**BT_1523 – Phosphatidylinositol phosphate synthase in Bacteroides thetaiotaomicron [Q8A7K1]**

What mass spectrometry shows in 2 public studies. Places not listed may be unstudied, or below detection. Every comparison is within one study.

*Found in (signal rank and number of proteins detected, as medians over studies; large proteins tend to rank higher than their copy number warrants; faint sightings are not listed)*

- cultured cells; rank 1100 of 2000 (1 study)
- cultured cells (Bacteroides thetaiotaomicron with Agathobacter rectalis); rank 1300 of 2000 (1 study)

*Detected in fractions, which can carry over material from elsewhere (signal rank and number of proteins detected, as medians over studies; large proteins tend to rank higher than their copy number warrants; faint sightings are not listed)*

- cultured cells, membranes; rank 720 of 3200 (1 study)